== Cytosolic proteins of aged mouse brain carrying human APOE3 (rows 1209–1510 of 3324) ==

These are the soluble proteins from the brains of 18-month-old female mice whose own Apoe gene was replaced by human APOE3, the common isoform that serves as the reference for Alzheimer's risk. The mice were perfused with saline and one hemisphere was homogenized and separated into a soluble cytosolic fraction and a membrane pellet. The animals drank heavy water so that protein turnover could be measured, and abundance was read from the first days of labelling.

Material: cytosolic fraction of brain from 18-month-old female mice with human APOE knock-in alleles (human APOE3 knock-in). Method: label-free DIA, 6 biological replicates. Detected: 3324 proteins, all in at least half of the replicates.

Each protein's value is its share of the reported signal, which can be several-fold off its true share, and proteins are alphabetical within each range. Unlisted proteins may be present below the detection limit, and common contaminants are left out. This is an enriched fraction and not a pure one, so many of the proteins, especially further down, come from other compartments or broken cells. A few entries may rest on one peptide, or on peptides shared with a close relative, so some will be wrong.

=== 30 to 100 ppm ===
Aamdc [Q8R0P4]; Abce1 [P61222]; Acadm [P45952]; Acss1 [Q99NB1]; Acss2 [Q9QXG4]; Ado [Q6PDY2]; Agap3 [Q8VHH5]; Agfg2 [Q80WC7]; Ahcyl2 [Q68FL4]; Akap5 [D3YVF0]; Akr1e2 [Q9DCT1]; Anxa6 [P14824]; Ap1s1 [P61967]; Ap3s2 [Q8BSZ2]; Apex1 [P28352]; Api5 [O35841]; Arfip2 [Q8K221]; Arhgap32 [Q811P8]; Arhgdib [Q61599]; Arhgef7 [Q9ES28]; Arl8b [Q9CQW2]; Armt1 [A6H630]; Asap1 [Q9QWY8].
Asap2 [Q7SIG6]; Atp1b3 [P97370]; Atp5pd [Q9DCX2]; Atp6ap1 [Q9R1Q9]; Atp6v1g1 [Q9CR51]; Bcas3 [Q8CCN5]; Blvrb [Q923D2]; Bola1 [Q9D8S9]; Brsk1 [Q5RJI5]; Btf3l4 [Q9CQH7]; Bzw1 [Q9CQC6]; C1qbp [O35658]; Cacna2d1 [O08532]; Cacybp [Q9CXW3]; Camk2g [Q923T9]; Camkk2 [Q8C078]; Caprin1 [Q60865]; Caskin1 [Q6P9K8]; Ccar2 [Q8VDP4]; Ccdc22 [Q9JIG7]; Ccdc6 [D3YZP9]; Cdh2 [P15116]; Cep170 [Q6A065].
Chchd2 [Q9D1L0]; Chmp7 [Q8R1T1]; Clasp2 [Q8BRT1]; Clic1 [Q9Z1Q5]; Clint1 [Q99KN9]; Clip2 [Q9Z0H8]; Cltb [Q6IRU5]; Clvs1 [Q9D4C9]; Cmpk2 [Q3U5Q7]; Comt [O88587]; Copb1 [Q9JIF7]; Copb2 [O55029]; Cops5 [O35864]; Coro7 [Q9D2V7]; Cox4i1 [P19783]; Cox5a [P12787]; Cpe [Q00493]; Cplx2 [P84086]; Cpne4 [Q8BLR2]; Cryl1 [Q99KP3]; Csde1 [Q91W50]; Csnk2a2 [O54833]; Csnk2b [P67871].
Cyc1 [Q9D0M3]; Dlg4 [Q62108]; Dnajc5 [P60904]; Dpp3 [Q99KK7]; Dpp6 [Q9Z218]; Drap1 [Q9D6N5]; Drg2 [Q9QXB9]; Eea1 [Q8BL66]; Eif2b1 [Q99LC8]; Eif2s2 [Q99L45]; Eif3e [P60229]; Eif3f [Q9DCH4]; Eif4e [P63073]; Eif4g1 [Q6NZJ6]; Eif4g2 [Q62448]; Eif4g3 [Q80XI3]; Elavl1 [P70372]; Elavl2 [Q60899]; Elavl4 [Q61701]; Elob [P62869]; Eloc [P83940]; Enpp6 [Q8BGN3]; Ephx1 [Q9D379].
Erlin2 [Q8BFZ9]; Farp1 [F8VPU2]; Farsb [Q9WUA2]; Fbxo22 [Q78JE5]; Fbxo7 [Q3U7U3]; Fermt2 [Q8CIB5]; Fgf1 [P61148]; Fgf12 [P61329]; Flna [Q8BTM8]; Fnta [Q61239]; Fntb [Q8K2I1]; Fsd1 [Q7TPM6]; Fsd1l [Q8BYN5]; Fxr1 [Q61584]; G3bp2 [P97379]; Gaa [P70699]; Gak [Q99KY4]; Gamt [O35969]; Gapvd1 [Q6PAR5]; Gatd1 [Q8BFQ8]; Gdpgp1 [Q3TLS3]; Ggct [Q9D7X8]; Ggps1 [Q9WTN0].
Glrx5 [Q80Y14]; Gnb5 [P62881]; Gorasp2 [Q99JX3]; Gpsm1 [Q6IR34]; Gpt [Q8QZR5]; Gpx4 [O70325]; Grm3 [Q9QYS2]; Gspt1 [Q8R050]; Guk1 [Q64520]; Hid1 [Q8R1F6]; Hip1r [Q9JKY5]; Hnrnph2 [P70333]; Hnrnpll [Q921F4]; Hnrnpul2 [Q00PI9]; Hp1bp3 [Q3TEA8]; Htt [P42859]; Huwe1 [Q7TMY8]; Idi1 [P58044]; Ilf2 [Q9CXY6]; Inpp4a [Q9EPW0]; Ipo7 [Q9EPL8]; Iqsec1 [Q8R0S2]; Itpr1 [P11881].
Klc2 [O88448]; Kpna3 [O35344]; Lars1 [Q8BMJ2]; Lcp1 [Q61233]; Lhpp [Q9D7I5]; Lin7a [Q8JZS0]; Llgl1 [Q80Y17]; Lrp1 [Q91ZX7]; Lrpprc [Q6PB66]; Lrrc59 [Q922Q8]; Macf1 [Q9QXZ0]; Macrod1 [Q922B1]; Man2c1 [Q91W89]; Map1s [Q8C052]; Mapre1 [Q61166]; Marcks [P26645]; Mccc1 [Q99MR8]; Mlf2 [Q99KX1]; Mmut [P16332]; Mocs3 [A2BDX3]; Msn [P26041]; Msra [Q9D6Y7]; Mtcl3 [Q6NZL0].
Nans [Q99J77]; Nceh1 [Q8BLF1]; Nckipsd [Q9ESJ4]; Ncln [Q8VCM8]; Ncoa7 [Q6DFV7]; Ndufa4 [Q62425]; Ndufs1 [Q91VD9]; Necab1 [Q8BG18]; Nfu1 [Q9QZ23]; Nln [Q91YP2]; Nova2 [A0A1W2P872]; Npepl1 [Q6NSR8]; Nptx1 [Q62443]; Nqo2 [Q9JI75]; Nrxn3 [Q6P9K9]; Oplah [Q8K010]; Osbpl8 [B9EJ86]; Pacsin2 [Q9WVE8]; Pbdc1 [Q9D0B6]; Pcbd1 [P61458]; Pcbp3 [P57722]; Pcnp [Q6P8I4]; Pdcd6 [P12815].
Pex5l [Q8C437]; Pgam2 [O70250]; Phactr1 [Q2M3X8]; Pkia [P63248]; Pmm2 [Q9Z2M7]; Ppfia3 [P60469]; Ppm1h [Q3UYC0]; Ppp1r9b [Q6R891]; Ppp2r5b [Q6PD28]; Prkar1a [Q9DBC7]; Prkcd [P28867]; Prkce [P16054]; Prmt5 [Q8CIG8]; Prpsap1 [Q9D0M1]; Prrt2 [E9PUL5]; Psmb7 [P70195]; Psmb8 [P28063]; Psmd13 [Q9WVJ2]; Psmd7 [P26516]; Psme1 [P97371]; Ptgr2 [Q8VDQ1]; Ptpn23 [Q6PB44]; Pycr3 [Q9DCC4].
Pygl [Q9ET01]; Q91V76 (Ester hydrolase C11orf54 homolog); Qars1 [Q8BML9]; Rab1b [Q9D1G1]; Rab31 [Q921E2]; Rab4b [Q91ZR1]; Rab5c [P35278]; Rabep1 [O35551]; Rac3 [P60764]; Rap2a [Q80ZJ1]; Rapgef2 [Q8CHG7]; Rbbp7 [Q60973]; Rbbp9 [O88851]; Rcn2 [Q8BP92]; Rgs17 [Q9QZB0]; Rgs7 [O54829]; Rheb [Q921J2]; Rnf14 [Q9JI90]; RO60 [O08848]; Rpl35a [O55142]; Rpn1 [Q91YQ5]; Rps21 [Q9CQR2]; Rps26 [P62855].
Sacm1l [Q9EP69]; Sae1 [Q9R1T2]; Sec22b [O08547]; Sec23a [Q01405]; Septin2 [P42208]; Septin9 [Q80UG5]; Serpina1b [P22599]; Setd7 [Q8VHL1]; Sfn [O70456]; Sh3bgrl [Q9JJU8]; Sh3glb1 [Q9JK48]; Sik3 [Q6P4S6]; Slc17a6 [Q8BLE7]; Slc25a11 [Q9CR62]; Slc6a17 [Q8BJI1]; Slc8a2 [Q8K596]; Sms [P97355]; Smyd5 [Q3TYX3]; Snap47 [Q8R570]; Sncg [Q9Z0F7]; Snta1 [Q61234]; Sntb1 [Q99L88]; Snx4 [Q91YJ2].
Sparcl1 [P70663]; Spart [Q8R1X6]; Stard10 [Q9JMD3]; Strn [O55106]; Stub1 [Q9WUD1]; Suclg2 [Q9Z2I8]; Syn3 [Q8JZP2]; Syt12 [Q920N7]; Syt7 [Q9R0N7]; Tagln [P37804]; Tardbp [Q921F2]; Tbcd [Q8BYA0]; Tcea1 [P10711]; Tecpr1 [Q80VP0]; Tecr [Q9CY27]; Thtpa [Q8JZL3]; Tigar [Q8BZA9]; Tktl2 [Q9D4D4]; Tln1 [P26039]; Tmed9 [Q99KF1]; Tmem33 [Q9CR67]; Tmx4 [Q8C0L0]; Tpm4 [Q6IRU2].
Trappc12 [Q8K2L8]; Trio [Q0KL02]; Trnt1 [Q8K1J6]; Tsr2 [Q8C8T8]; Ttll12 [Q3UDE2]; Ttr [P07309]; Uap1l1 [Q3TW96]; Uba2 [Q9Z1F9]; Uba3 [Q8C878]; Uba5 [Q8VE47]; Ube2v1 [Q9CZY3]; Ubr4 [A2AN08]; Ubxn1 [Q922Y1]; Uchl5 [Q9WUP7]; Ufd1 [P70362]; Upf1 [Q9EPU0]; Uqcrc1 [Q9CZ13]; Usp15 [Q8R5H1]; Usp9x [P70398]; Vamp1 [Q62442]; Vps29 [Q9QZ88]; Vps52 [Q8C754]; Vta1 [Q9CR26].
Wasf1 [Q8R5H6]; Wasl [Q91YD9]; Xpo1 [Q6P5F9].